Toxoplasma gondii TGGT1_243960 nuclear transport factor 2 (ntf2) domain-containing protein

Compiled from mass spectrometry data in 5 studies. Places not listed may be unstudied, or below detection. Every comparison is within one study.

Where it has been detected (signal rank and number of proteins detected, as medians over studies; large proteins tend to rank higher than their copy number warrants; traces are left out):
tachyzoites  #320 of 4400 (3 studies, 180 to 360)
cultured cells  #330 of 2600 (1 study)

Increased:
cultured human cells; Toxoplasma gondii infection vs uninfected: quantified only in infected (n=6)

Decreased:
Toxoplasma gondii GT1 tachyzoites purified from infected human foreskin fibroblast cultures; iron depletion (deferoxamine) vs control: 2x (n=3)